Title: VACWR148 – A-type inclusion protein A25, Vaccinia virus

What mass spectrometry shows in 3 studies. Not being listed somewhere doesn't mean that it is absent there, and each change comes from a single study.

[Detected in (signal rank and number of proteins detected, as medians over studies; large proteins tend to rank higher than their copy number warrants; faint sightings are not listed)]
HFFF-TERT fibroblasts (Homo sapiens with Vaccinia virus) [rank 33 of 7200 (1 study)]

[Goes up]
vaccinia virus 6 h vs 18 h mock [human HFFF-TERT fibroblasts]: 1.8x (n=3)
vaccinia virus 8 h vs 18 h mock [human HFFF-TERT fibroblasts]: 6.1x (n=3)
vaccinia virus 12 h vs 18 h mock [human HFFF-TERT fibroblasts]: 21x (n=3)
vaccinia virus 18 h vs 18 h mock [human HFFF-TERT fibroblasts]: 54x (n=3)
C6L-deleted vs wild-type vaccinia virus infection (12 h) [human HFFF-TERT fibroblasts]: 1.8x (n=3)
vaccinia virus infection (18 h) vs mock [human HFFF-TERT fibroblasts, cell-surface glycoprotein enrichment]: 9.1x (n=2)
vvDD-IL15 vaccinia virus infection vs mock [human PANC-1 pancreatic carcinoma cells]: 6.3x (n=4)
vvDD-IL2 vaccinia virus infection vs mock [human PANC-1 pancreatic carcinoma cells]: 4.6x (n=4)

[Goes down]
MG132 (from 2 h after infection) vs no MG132, in vaccinia virus infection at 12 h [human HFFF-TERT fibroblasts]: 4.3x (n=3)

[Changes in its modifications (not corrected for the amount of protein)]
S310 phosphorylation (P24759): vvDD-IL2 vaccinia virus infection vs mock [human PANC-1 pancreatic carcinoma cells]: 2.8x higher (n=4)
S725 phosphorylation (P24759): vvDD-IL2 vaccinia virus infection vs mock [human PANC-1 pancreatic carcinoma cells]: 6.2x higher (n=4)
T479 phosphorylation (P24759): vvDD-IL2 vaccinia virus infection vs mock [human PANC-1 pancreatic carcinoma cells]: 1.8x higher (n=4)
T724 phosphorylation (P24759): vvDD-IL2 vaccinia virus infection vs mock [human PANC-1 pancreatic carcinoma cells]: 7.1x higher (n=4)